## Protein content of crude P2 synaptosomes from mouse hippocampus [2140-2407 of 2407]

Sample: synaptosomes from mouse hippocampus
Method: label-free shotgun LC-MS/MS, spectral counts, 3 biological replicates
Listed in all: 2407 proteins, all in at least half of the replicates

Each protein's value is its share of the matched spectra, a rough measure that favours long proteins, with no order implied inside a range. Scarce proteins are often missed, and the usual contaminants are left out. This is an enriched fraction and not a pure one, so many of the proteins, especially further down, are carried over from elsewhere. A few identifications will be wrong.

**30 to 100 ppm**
{"gene": "Adsl", "accession": "P54822", "name": "Adenylosuccinate lyase"}
{"gene": "Aip", "accession": "O08915", "name": "AH receptor-interacting protein"}
{"gene": "Akap1", "accession": "O08715", "name": "A-kinase anchor protein 1, mitochondrial"}
{"gene": "Arhgef7", "accession": "Q9ES28", "name": "Rho guanine nucleotide exchange factor 7"}
{"gene": "Bcl2l2", "accession": "P70345", "name": "Bcl-2-like protein 2"}
{"gene": "Bet1l", "accession": "O35153", "name": "BET1-like protein"}
{"gene": "Bola2", "accession": "Q8BGS2", "name": "BolA-like protein 2"}
{"gene": "Ccdc6", "accession": "D3YZP9", "name": "Coiled-coil domain-containing protein 6"}
{"gene": "Cdk5rap3", "accession": "Q99LM2", "name": "CDK5 regulatory subunit-associated protein 3"}
{"gene": "Commd8", "accession": "Q9CZG3", "name": "COMM domain-containing protein 8"}
{"gene": "Cops5", "accession": "O35864", "name": "COP9 signalosome complex subunit 5"}
{"gene": "Cuta", "accession": "Q9CQ89", "name": "Protein CutA"}
{"gene": "Dgkb", "accession": "Q6NS52", "name": "Diacylglycerol kinase beta"}
{"gene": "Diaph2", "accession": "O70566", "name": "Protein diaphanous homolog 2"}
{"gene": "Ergic1", "accession": "Q9DC16", "name": "Endoplasmic reticulum-Golgi intermediate compartment protein 1"}
{"gene": "Evl", "accession": "P70429", "name": "Ena/VASP-like protein"}
{"gene": "Fam114a2", "accession": "Q8VE88", "name": "Protein FAM114A2"}
{"gene": "Fez1", "accession": "Q8K0X8", "name": "Fasciculation and elongation protein zeta-1"}
{"gene": "G3bp1", "accession": "P97855", "name": "Ras GTPase-activating protein-binding protein 1"}
{"gene": "Gm2a", "accession": "Q60648", "name": "Ganglioside GM2 activator"}
{"gene": "Gmpr", "accession": "Q9DCZ1", "name": "GMP reductase 1"}
{"gene": "Gtpbp8", "accession": "Q9CY28", "name": "GTP-binding protein 8"}
{"gene": "Habp4", "accession": "Q9JKS5", "name": "Intracellular hyaluronan-binding protein 4"}
{"gene": "Htra2", "accession": "Q9JIY5", "name": "Serine protease HTRA2, mitochondrial"}
{"gene": "Ipo4", "accession": "Q8VI75", "name": "Importin-4"}
{"gene": "Itgam", "accession": "P05555", "name": "Integrin alpha-M"}
{"gene": "Kifbp", "accession": "Q6ZPU9", "name": "KIF-binding protein"}
{"gene": "Lrrfip2", "accession": "Q91WK0", "name": "Leucine-rich repeat flightless-interacting protein 2"}
{"gene": "Lysmd1", "accession": "Q9D0E3", "name": "LysM and putative peptidoglycan-binding domain-containing protein 1"}
{"gene": "Man1b1", "accession": "A2AJ15", "name": "Endoplasmic reticulum mannosyl-oligosaccharide 1,2-alpha-mannosidase"}
{"gene": "Mief1", "accession": "Q8BGV8", "name": "Mitochondrial dynamics protein MID51"}
{"gene": "Mpi", "accession": "Q924M7", "name": "Mannose-6-phosphate isomerase"}
{"gene": "Mrpl57", "accession": "Q9CQF8", "name": "Large ribosomal subunit protein mL63"}
{"gene": "Mrps25", "accession": "Q9D125", "name": "Small ribosomal subunit protein mS25"}
{"gene": "Mtco1", "accession": "P00397", "name": "Cytochrome c oxidase subunit 1"}
{"gene": "Naca", "accession": "P70670", "name": "Nascent polypeptide-associated complex subunit alpha, muscle-specific form"}
{"gene": "Nckipsd", "accession": "Q9ESJ4", "name": "NCK-interacting protein with SH3 domain"}
{"gene": "Neo1", "accession": "P97798", "name": "Neogenin"}
{"gene": "Nrgn", "accession": "P60761", "name": "Neurogranin"}
{"gene": "Nrxn3", "accession": "Q6P9K9", "name": "Neurexin-3"}
{"gene": "Ogfr", "accession": "Q99PG2", "name": "Opioid growth factor receptor"}
{"gene": "Osbpl1a", "accession": "Q91XL9", "name": "Oxysterol-binding protein-related protein 1"}
{"gene": "Pafah1b3", "accession": "Q61205", "name": "Platelet-activating factor acetylhydrolase IB subunit alpha1"}
{"gene": "Palmd", "accession": "Q9JHU2", "name": "Palmdelphin"}
{"gene": "Pet117", "accession": "P0DJF2", "name": "Protein PET117 homolog, mitochondrial"}
{"gene": "Ppm1a", "accession": "P49443", "name": "Protein phosphatase 1A"}
{"gene": "Ppp1r16a", "accession": "Q923M0", "name": "Protein phosphatase 1 regulatory subunit 16A"}
{"gene": "Psmd8", "accession": "Q9CX56", "name": "26S proteasome non-ATPase regulatory subunit 8"}
{"gene": "Rcn1", "accession": "Q05186", "name": "Reticulocalbin-1"}
{"gene": "Rgs6", "accession": "Q9Z2H2", "name": "Regulator of G-protein signaling 6"}
{"gene": "Rpl18a", "accession": "P62717", "name": "Large ribosomal subunit protein eL20"}
{"gene": "Rpl23", "accession": "P62830", "name": "Large ribosomal subunit protein uL14"}
{"gene": "Rtn4ip1", "accession": "Q924D0", "name": "NAD(P)H oxidoreductase RTN4IP1, mitochondrial"}
{"gene": "Sdhd", "accession": "Q9CXV1", "name": "Succinate dehydrogenase [ubiquinone] cytochrome b small subunit, mitochondrial"}
{"gene": "Sec61b", "accession": "Q9CQS8", "name": "Protein transport protein Sec61 subunit beta"}
{"gene": "Selenof", "accession": "Q9ERR7", "name": "Selenoprotein F"}
{"gene": "Selenos", "accession": "Q9BCZ4", "name": "Selenoprotein S"}
{"gene": "Serpinh1", "accession": "P19324", "name": "Serpin H1"}
{"gene": "Sh3bgrl", "accession": "Q9JJU8", "name": "Adapter Sh3bgrl"}
{"gene": "Slc44a1", "accession": "Q6X893", "name": "Choline transporter-like protein 1"}
{"gene": "Slc44a2", "accession": "Q8BY89", "name": "Choline transporter-like protein 2"}
{"gene": "Sncg", "accession": "Q9Z0F7", "name": "Gamma-synuclein"}
{"gene": "Snx30", "accession": "Q8CE50", "name": "Sorting nexin-30"}
{"gene": "Stim2", "accession": "P83093", "name": "Stromal interaction molecule 2"}
{"gene": "Stxbp6", "accession": "Q8R3T5", "name": "Syntaxin-binding protein 6"}
{"gene": "Surf1", "accession": "P09925", "name": "Surfeit locus protein 1"}
{"gene": "Svip", "accession": "Q3UZP4", "name": "Small VCP/p97-interacting protein"}
{"gene": "Uchl5", "accession": "Q9WUP7", "name": "Ubiquitin carboxyl-terminal hydrolase isozyme L5"}
{"gene": "Ugt8", "accession": "Q64676", "name": "2-hydroxyacylsphingosine 1-beta-galactosyltransferase"}
{"gene": "Usp7", "accession": "Q6A4J8", "name": "Ubiquitin carboxyl-terminal hydrolase 7"}
{"gene": "Vps9d1", "accession": "Q8C190", "name": "VPS9 domain-containing protein 1"}

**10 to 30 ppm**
{"symbol": "Abr/Bcr", "accession": "Q5SSL4", "protein name": "Active breakpoint cluster region-related protein"}
{"symbol": "Abracl", "accession": "Q4KML4", "protein name": "Costars family protein ABRACL"}
{"symbol": "Acbd6", "accession": "Q9D061", "protein name": "Acyl-CoA-binding domain-containing protein 6"}
{"symbol": "Aco1", "accession": "P28271", "protein name": "Cytoplasmic aconitate hydratase"}
{"symbol": "Adgrb3", "accession": "Q80ZF8", "protein name": "Adhesion G protein-coupled receptor B3"}
{"symbol": "Adhfe1", "accession": "Q8R0N6", "protein name": "Hydroxyacid-oxoacid transhydrogenase, mitochondrial"}
{"symbol": "Agpat4", "accession": "Q8K4X7", "protein name": "1-acyl-sn-glycerol-3-phosphate acyltransferase delta"}
{"symbol": "Akt1s1", "accession": "Q9D1F4", "protein name": "Proline-rich AKT1 substrate 1"}
{"symbol": "Ank1", "accession": "Q02357", "protein name": "Ankyrin-1"}
{"symbol": "Anp32a", "accession": "O35381", "protein name": "Acidic leucine-rich nuclear phosphoprotein 32 family member A"}
{"symbol": "Arf6", "accession": "P62331", "protein name": "ADP-ribosylation factor 6"}
{"symbol": "Arhgap21", "accession": "Q6DFV3", "protein name": "Rho GTPase-activating protein 21"}
{"symbol": "Arhgef9", "accession": "Q3UTH8", "protein name": "Rho guanine nucleotide exchange factor 9"}
{"symbol": "Atp5f1e", "accession": "P56382", "protein name": "ATP synthase F(1) complex subunit epsilon, mitochondrial"}
{"symbol": "Atxn2l", "accession": "Q7TQH0", "protein name": "Ataxin-2-like protein"}
{"symbol": "Aurkaip1", "accession": "Q9DCJ7", "protein name": "Small ribosomal subunit protein mS38"}
{"symbol": "Bcap29", "accession": "Q61334", "protein name": "B-cell receptor-associated protein 29"}
{"symbol": "Bckdhb", "accession": "Q6P3A8", "protein name": "2-oxoisovalerate dehydrogenase subunit beta, mitochondrial"}
{"symbol": "Bet1", "accession": "O35623", "protein name": "BET1 homolog"}
{"symbol": "Bloc1s2", "accession": "Q9CWG9", "protein name": "Biogenesis of lysosome-related organelles complex 1 subunit 2"}
{"symbol": "Bmerb1", "accession": "Q8R1Y2", "protein name": "bMERB domain-containing protein 1"}
{"symbol": "Bnip3", "accession": "O55003", "protein name": "BCL2/adenovirus E1B 19 kDa protein-interacting protein 3"}
{"symbol": "Bola1", "accession": "Q9D8S9", "protein name": "BolA-like protein 1"}
{"symbol": "Brinp2", "accession": "Q6DFY8", "protein name": "BMP/retinoic acid-inducible neural-specific protein 2"}
{"symbol": "Cacnb4", "accession": "Q8R0S4", "protein name": "Voltage-dependent L-type calcium channel subunit beta-4"}
{"symbol": "Cars1", "accession": "Q9ER72", "protein name": "Cysteine--tRNA ligase, cytoplasmic"}
{"symbol": "Cd2ap", "accession": "Q9JLQ0", "protein name": "CD2-associated protein"}
{"symbol": "Cep170b", "accession": "Q80U49", "protein name": "Centrosomal protein of 170 kDa protein B"}
{"symbol": "Cfap36", "accession": "Q8C6E0", "protein name": "Cilia- and flagella-associated protein 36"}
{"symbol": "Clec2l", "accession": "P0C7M9", "protein name": "C-type lectin domain family 2 member L"}
{"symbol": "Cmc2", "accession": "Q8K199", "protein name": "COX assembly mitochondrial protein 2 homolog"}
{"symbol": "Copb1", "accession": "Q9JIF7", "protein name": "Coatomer subunit beta"}
{"symbol": "Cpne7", "accession": "Q0VE82", "protein name": "Copine-7"}
{"symbol": "Cracd", "accession": "Q5PR69", "protein name": "Capping protein-inhibiting regulator of actin dynamics"}
{"symbol": "Crtc1", "accession": "Q68ED7", "protein name": "CREB-regulated transcription coactivator 1"}
{"symbol": "Cstb", "accession": "Q62426", "protein name": "Cystatin-B"}
{"symbol": "Cybrd1", "accession": "Q925G2", "protein name": "Plasma membrane ascorbate-dependent reductase CYBRD1"}
{"symbol": "Cyth1", "accession": "Q9QX11", "protein name": "Cytohesin-1"}
{"symbol": "Dab2ip", "accession": "Q3UHC7", "protein name": "Disabled homolog 2-interacting protein"}
{"symbol": "Dctn4", "accession": "Q8CBY8", "protein name": "Dynactin subunit 4"}
{"symbol": "Dcun1d2", "accession": "Q8BZJ7", "protein name": "DCN1-like protein 2"}
{"symbol": "Dcun1d3", "accession": "Q8K0V2", "protein name": "DCN1-like protein 3"}
{"symbol": "Dhx30", "accession": "Q99PU8", "protein name": "ATP-dependent RNA helicase DHX30"}
{"symbol": "Dnajb14", "accession": "Q149L6", "protein name": "DnaJ homolog subfamily B member 14"}
{"symbol": "Dolpp1", "accession": "Q9JMF7", "protein name": "Dolichyldiphosphatase 1"}
{"symbol": "Dpm3", "accession": "Q9D1Q4", "protein name": "Dolichol-phosphate mannosyltransferase subunit 3"}
{"symbol": "Dtd1", "accession": "Q9DD18", "protein name": "D-aminoacyl-tRNA deacylase 1"}
{"symbol": "Ecpas", "accession": "Q6PDI5", "protein name": "Proteasome adapter and scaffold protein ECM29"}
{"symbol": "Elfn2", "accession": "Q68FM6", "protein name": "Protein phosphatase 1 regulatory subunit 29"}
{"symbol": "Emb", "accession": "P21995", "protein name": "Embigin"}
{"symbol": "Emc7", "accession": "Q9EP72", "protein name": "Endoplasmic reticulum membrane protein complex subunit 7"}
{"symbol": "Ermn", "accession": "Q5EBJ4", "protein name": "Ermin"}
{"symbol": "Esd", "accession": "Q9R0P3", "protein name": "S-formylglutathione hydrolase"}
{"symbol": "Exoc1", "accession": "Q8R3S6", "protein name": "Exocyst complex component 1"}
{"symbol": "Fam13c", "accession": "Q9DBR2", "protein name": "Protein FAM13C"}
{"symbol": "Fcer1g", "accession": "P20491", "protein name": "High affinity immunoglobulin epsilon receptor subunit gamma"}
{"symbol": "Fdx1", "accession": "P46656", "protein name": "Adrenodoxin, mitochondrial"}
{"symbol": "Fdx2", "accession": "Q9CPW2", "protein name": "Ferredoxin-2, mitochondrial"}
{"symbol": "Gabrg2", "accession": "P22723", "protein name": "Gamma-aminobutyric acid receptor subunit gamma-2"}
{"symbol": "Gak", "accession": "Q99KY4", "protein name": "Cyclin-G-associated kinase"}
{"symbol": "Galnt16", "accession": "Q9JJ61", "protein name": "Polypeptide N-acetylgalactosaminyltransferase 16"}
{"symbol": "Gars1", "accession": "Q9CZD3", "protein name": "Glycine--tRNA ligase"}
{"symbol": "Gnl1", "accession": "P36916", "protein name": "Guanine nucleotide-binding protein-like 1"}
{"symbol": "Golm1", "accession": "Q91XA2", "protein name": "Golgi membrane protein 1"}
{"symbol": "H1-5", "accession": "P43276", "protein name": "Histone H1.5"}
{"symbol": "H2az1/H2ax/H2az2/…", "accession": "P0C0S6", "protein name": "Histone H2A.Z"}
{"symbol": "Hdlbp", "accession": "Q8VDJ3", "protein name": "Vigilin"}
{"symbol": "Hexa", "accession": "P29416", "protein name": "Beta-hexosaminidase subunit alpha"}
{"symbol": "Hint3", "accession": "Q9CPS6", "protein name": "Adenosine 5'-monophosphoramidase HINT3"}
{"symbol": "Hip1", "accession": "Q8VD75", "protein name": "Huntingtin-interacting protein 1"}
{"symbol": "Hmgb1", "accession": "P63158", "protein name": "High mobility group protein B1"}
{"symbol": "Hsd17b8", "accession": "P50171", "protein name": "(3R)-3-hydroxyacyl-CoA dehydrogenase"}
{"symbol": "Hypk", "accession": "Q9CR41", "protein name": "Huntingtin-interacting protein K"}
{"symbol": "Iah1", "accession": "Q9DB29", "protein name": "Isoamyl acetate-hydrolyzing esterase 1 homolog"}
{"symbol": "Ica1", "accession": "P97411", "protein name": "Islet cell autoantigen 1"}
{"symbol": "Irgq", "accession": "Q8VIM9", "protein name": "Immunity-related GTPase family Q protein"}
{"symbol": "Islr2", "accession": "Q5RKR3", "protein name": "Immunoglobulin superfamily containing leucine-rich repeat protein 2"}
{"symbol": "Itpa", "accession": "Q9D892", "protein name": "Inosine triphosphate pyrophosphatase"}
{"symbol": "Itpr1", "accession": "P11881", "protein name": "Inositol 1,4,5-trisphosphate-gated calcium channel ITPR1"}
{"symbol": "Kcnip2", "accession": "Q9JJ69", "protein name": "A-type potassium channel modulatory protein KCNIP2"}
{"symbol": "Kif1a", "accession": "P33173", "protein name": "Kinesin-like protein KIF1A"}
{"symbol": "Kit", "accession": "P05532", "protein name": "Mast/stem cell growth factor receptor Kit"}
{"symbol": "Lhpp", "accession": "Q9D7I5", "protein name": "Phospholysine phosphohistidine inorganic pyrophosphate phosphatase"}
{"symbol": "Lin7b", "accession": "O88951", "protein name": "Protein lin-7 homolog B"}
{"symbol": "Lnpep", "accession": "Q8C129", "protein name": "Leucyl-cystinyl aminopeptidase"}
{"symbol": "Lrrtm1", "accession": "Q8K377", "protein name": "Leucine-rich repeat transmembrane neuronal protein 1"}
{"symbol": "Lysmd2", "accession": "Q9D7V2", "protein name": "LysM and putative peptidoglycan-binding domain-containing protein 2"}
{"symbol": "Macrod2", "accession": "Q3UYG8", "protein name": "ADP-ribose glycohydrolase MACROD2"}
{"symbol": "Malsu1", "accession": "Q9CWV0", "protein name": "Mitochondrial assembly of ribosomal large subunit protein 1"}
{"symbol": "Map7", "accession": "O88735", "protein name": "Ensconsin"}
{"symbol": "Mapk8ip3", "accession": "Q9ESN9", "protein name": "C-Jun-amino-terminal kinase-interacting protein 3"}
{"symbol": "Mboat7", "accession": "Q8CHK3", "protein name": "Membrane-bound acylglycerophosphatidylinositol O-acyltransferase MBOAT7"}
{"symbol": "Mgrn1", "accession": "Q9D074", "protein name": "E3 ubiquitin-protein ligase MGRN1"}
{"symbol": "Miga1", "accession": "Q4QQM5", "protein name": "Mitoguardin 1"}
{"symbol": "Mink1", "accession": "Q9JM52", "protein name": "Misshapen-like kinase 1"}
{"symbol": "Mob1b/Mob1a", "accession": "Q8BPB0", "protein name": "MOB kinase activator 1B"}
{"symbol": "Mrpl14", "accession": "Q9D1I6", "protein name": "Large ribosomal subunit protein uL14m"}
{"symbol": "Mrpl27", "accession": "Q99N92", "protein name": "Large ribosomal subunit protein bL27m"}
{"symbol": "Mrpl30", "accession": "Q9D7N6", "protein name": "Large ribosomal subunit protein uL30m"}
{"symbol": "Mrps10", "accession": "Q80ZK0", "protein name": "Small ribosomal subunit protein uS10m"}
{"symbol": "Mrps18c", "accession": "Q8R2L5", "protein name": "Small ribosomal subunit protein bS18m"}
{"symbol": "Mtor", "accession": "Q9JLN9", "protein name": "Serine/threonine-protein kinase mTOR"}
{"symbol": "Mul1", "accession": "Q8VCM5", "protein name": "Mitochondrial ubiquitin ligase activator of NFKB 1"}
{"symbol": "Nlgn1", "accession": "Q99K10", "protein name": "Neuroligin-1"}
{"symbol": "Nudt10/Nudt11", "accession": "P0C027", "protein name": "Diphosphoinositol polyphosphate phosphohydrolase 3-alpha"}
{"symbol": "Nudt8", "accession": "Q9CR24", "protein name": "Mitochondrial coenzyme A diphosphatase NUDT8"}
{"symbol": "Nyap2", "accession": "Q8BM65", "protein name": "Neuronal tyrosine-phosphorylated phosphoinositide-3-kinase adapter 2"}
{"symbol": "Ogfrl1", "accession": "Q8VE52", "protein name": "Opioid growth factor receptor-like protein 1"}
{"symbol": "Osbp", "accession": "Q3B7Z2", "protein name": "Oxysterol-binding protein 1"}
{"symbol": "P2ry12", "accession": "Q9CPV9", "protein name": "P2Y purinoceptor 12"}
{"symbol": "P4ha1", "accession": "Q60715", "protein name": "Prolyl 4-hydroxylase subunit alpha-1"}
{"symbol": "Pcbd2", "accession": "Q9CZL5", "protein name": "Pterin-4-alpha-carbinolamine dehydratase 2"}
{"symbol": "Pcdhga4", "accession": "Q91XY4", "protein name": "Protocadherin gamma-A4"}
{"symbol": "Pcyox1l", "accession": "Q8C7K6", "protein name": "Prenylcysteine oxidase 1-like"}
{"symbol": "Pde1b", "accession": "Q01065", "protein name": "Dual specificity calcium/calmodulin-dependent 3',5'-cyclic nucleotide phosphodiesterase 1B"}
{"symbol": "Pianp", "accession": "Q6P1B3", "protein name": "PILR alpha-associated neural protein"}
{"symbol": "Plcb3", "accession": "P51432", "protein name": "1-phosphatidylinositol 4,5-bisphosphate phosphodiesterase beta-3"}
{"symbol": "Plch2", "accession": "A2AP18", "protein name": "1-phosphatidylinositol 4,5-bisphosphate phosphodiesterase eta-2"}
{"symbol": "Plekho2", "accession": "Q8K124", "protein name": "Pleckstrin homology domain-containing family O member 2"}
{"symbol": "Plppr3", "accession": "Q7TPB0", "protein name": "Phospholipid phosphatase-related protein type 3"}
{"symbol": "Poglut1", "accession": "Q8BYB9", "protein name": "Protein O-glucosyltransferase 1"}
{"symbol": "Ppp1r14b", "accession": "Q62084", "protein name": "Protein phosphatase 1 regulatory subunit 14B"}
{"symbol": "Ppp6r1", "accession": "Q7TSI3", "protein name": "Serine/threonine-protein phosphatase 6 regulatory subunit 1"}
{"symbol": "Prom1", "accession": "O54990", "protein name": "Prominin-1"}
{"symbol": "Prr7", "accession": "Q3V0I2", "protein name": "Proline-rich protein 7"}
{"symbol": "Psmb7", "accession": "P70195", "protein name": "Proteasome subunit beta type-7"}
{"symbol": "Ptgr3", "accession": "Q8BGC4", "protein name": "Prostaglandin reductase-3"}
{"symbol": "Ptp4a1", "accession": "Q63739", "protein name": "Protein tyrosine phosphatase type IVA 1"}
{"symbol": "Ptpra", "accession": "P18052", "protein name": "Receptor-type tyrosine-protein phosphatase alpha"}
{"symbol": "Ptprn", "accession": "Q60673", "protein name": "Receptor-type tyrosine-protein phosphatase-like N"}
{"symbol": "Q8K207", "accession": "Q8K207", "protein name": "Uncharacterized protein C1orf21 homolog"}
{"symbol": "Q9CWB7", "accession": "Q9CWB7", "protein name": "Glutaredoxin-like protein C5orf63 homolog"}
{"symbol": "Rab12", "accession": "P35283", "protein name": "Ras-related protein Rab-12"}
{"symbol": "Rab3ip", "accession": "Q68EF0", "protein name": "Rab-3A-interacting protein"}
{"symbol": "Rabgef1", "accession": "Q9JM13", "protein name": "Rab5 GDP/GTP exchange factor"}
{"symbol": "Ralbp1", "accession": "Q62172", "protein name": "RalA-binding protein 1"}
{"symbol": "Rap1a", "accession": "P62835", "protein name": "Ras-related protein Rap-1A"}
{"symbol": "Rdh11", "accession": "Q9QYF1", "protein name": "Retinol dehydrogenase 11"}
{"symbol": "Reep1", "accession": "Q8BGH4", "protein name": "Receptor expression-enhancing protein 1"}
{"symbol": "Rell2", "accession": "Q8BRJ3", "protein name": "RELT-like protein 2"}
{"symbol": "Reps1", "accession": "O54916", "protein name": "RalBP1-associated Eps domain-containing protein 1"}
{"symbol": "Rer1", "accession": "Q9CQU3", "protein name": "Protein RER1"}
{"symbol": "Rimbp2", "accession": "Q80U40", "protein name": "RIMS-binding protein 2"}
{"symbol": "Rnf141", "accession": "Q99MB7", "protein name": "RING finger protein 141"}
{"symbol": "Romo1", "accession": "P60603", "protein name": "Reactive oxygen species modulator 1"}
{"symbol": "Rpl35a", "accession": "O55142", "protein name": "Large ribosomal subunit protein eL33"}
{"symbol": "Rps21", "accession": "Q9CQR2", "protein name": "Small ribosomal subunit protein eS21"}
{"symbol": "Rps23", "accession": "P62267", "protein name": "Small ribosomal subunit protein uS12"}
{"symbol": "Rpusd3", "accession": "Q14AI6", "protein name": "Mitochondrial mRNA pseudouridine synthase Rpusd3"}
{"symbol": "S1pr1", "accession": "O08530", "protein name": "Sphingosine 1-phosphate receptor 1"}
{"symbol": "Sbf1", "accession": "Q6ZPE2", "protein name": "Myotubularin-related protein 5"}
{"symbol": "Scamp2", "accession": "Q9ERN0", "protein name": "Secretory carrier-associated membrane protein 2"}
{"symbol": "Sdhaf4", "accession": "Q8BTE0", "protein name": "Succinate dehydrogenase assembly factor 4, mitochondrial"}
{"symbol": "Sestd1", "accession": "Q80UK0", "protein name": "SEC14 domain and spectrin repeat-containing protein 1"}
{"symbol": "Sez6", "accession": "Q7TSK2", "protein name": "Seizure protein 6"}
{"symbol": "Sez6l", "accession": "Q6P1D5", "protein name": "Seizure 6-like protein"}
{"symbol": "Sipa1l1", "accession": "Q8C0T5", "protein name": "Signal-induced proliferation-associated 1-like protein 1"}
{"symbol": "Slc25a10", "accession": "Q9QZD8", "protein name": "Mitochondrial dicarboxylate carrier"}
{"symbol": "Slc35f6", "accession": "Q8VE96", "protein name": "Solute carrier family 35 member F6"}
{"symbol": "Smpd3", "accession": "Q9JJY3", "protein name": "Sphingomyelin phosphodiesterase 3"}
{"symbol": "Snap23", "accession": "O09044", "protein name": "Synaptosomal-associated protein 23"}
{"symbol": "Spcs2", "accession": "Q9CYN2", "protein name": "Signal peptidase complex subunit 2"}
{"symbol": "Sqor", "accession": "Q9R112", "protein name": "Sulfide:quinone oxidoreductase, mitochondrial"}
{"symbol": "Sra1", "accession": "Q80VJ2", "protein name": "Steroid receptor RNA activator 1"}
{"symbol": "Srpk2/Srpk1/Srpk3", "accession": "O54781", "protein name": "SRSF protein kinase 2"}
{"symbol": "Stx4", "accession": "P70452", "protein name": "Syntaxin-4"}
{"symbol": "Stxbp5", "accession": "Q8K400", "protein name": "Syntaxin-binding protein 5"}
{"symbol": "Svop", "accession": "Q8BFT9", "protein name": "Synaptic vesicle 2-related protein"}
{"symbol": "Swap70", "accession": "Q6A028", "protein name": "Switch-associated protein 70"}
{"symbol": "Syncrip", "accession": "Q7TMK9", "protein name": "Heterogeneous nuclear ribonucleoprotein Q"}
{"symbol": "Thsd7a", "accession": "Q69ZU6", "protein name": "Thrombospondin type-1 domain-containing protein 7A"}
{"symbol": "Timmdc1", "accession": "Q8BUY5", "protein name": "Complex I assembly factor TIMMDC1, mitochondrial"}
{"symbol": "Tmed5", "accession": "Q9CXE7", "protein name": "Transmembrane emp24 domain-containing protein 5"}
{"symbol": "Tmem9", "accession": "Q9CR23", "protein name": "Proton-transporting V-type ATPase complex assembly regulator TMEM9"}
{"symbol": "Tmf1", "accession": "B9EKI3", "protein name": "TATA element modulatory factor"}
{"symbol": "Tsc1", "accession": "Q9EP53", "protein name": "Hamartin"}
{"symbol": "Ttc1", "accession": "Q91Z38", "protein name": "Tetratricopeptide repeat protein 1"}
{"symbol": "Ttc9b", "accession": "Q9D6E4", "protein name": "Tetratricopeptide repeat protein 9B"}
{"symbol": "Tusc3", "accession": "Q8BTV1", "protein name": "Dolichyl-diphosphooligosaccharide--protein glycosyltransferase subunit TUSC3"}
{"symbol": "Txlna", "accession": "Q6PAM1", "protein name": "Alpha-taxilin"}
{"symbol": "Txnrd2", "accession": "Q9JLT4", "protein name": "Thioredoxin reductase 2, mitochondrial"}
{"symbol": "Ubap2l", "accession": "Q80X50", "protein name": "Ubiquitin-associated protein 2-like"}
{"symbol": "Ube2g2", "accession": "P60605", "protein name": "Ubiquitin-conjugating enzyme E2 G2"}
{"symbol": "Ubxn1", "accession": "Q922Y1", "protein name": "UBX domain-containing protein 1"}
{"symbol": "Ufl1", "accession": "Q8CCJ3", "protein name": "E3 UFM1-protein ligase 1"}
{"symbol": "Use1", "accession": "Q9CQ56", "protein name": "Vesicle transport protein USE1"}
{"symbol": "Vamp8", "accession": "O70404", "protein name": "Vesicle-associated membrane protein 8"}
{"symbol": "Vim", "accession": "P20152", "protein name": "Vimentin"}
{"symbol": "Vps4a", "accession": "Q8VEJ9", "protein name": "Vacuolar protein sorting-associated protein 4A"}
{"symbol": "Washc3", "accession": "Q9CR27", "protein name": "WASH complex subunit 3"}
{"symbol": "Wdr37", "accession": "Q8CBE3", "protein name": "WD repeat-containing protein 37"}
{"symbol": "Wdr47", "accession": "Q8CGF6", "protein name": "WD repeat-containing protein 47"}
{"symbol": "Wnk2", "accession": "Q3UH66", "protein name": "Serine/threonine-protein kinase WNK2"}
{"symbol": "Zc3h15", "accession": "Q3TIV5", "protein name": "Zinc finger CCCH domain-containing protein 15"}
{"symbol": "Zdhhc3", "accession": "Q8R173", "protein name": "Palmitoyltransferase ZDHHC3"}
{"symbol": "Zfpl1", "accession": "Q9DB43", "protein name": "Zinc finger protein-like 1"}
{"symbol": "Zwint", "accession": "Q9CQU5", "protein name": "Outer kinetochore KNL1 complex subunit ZWINT"}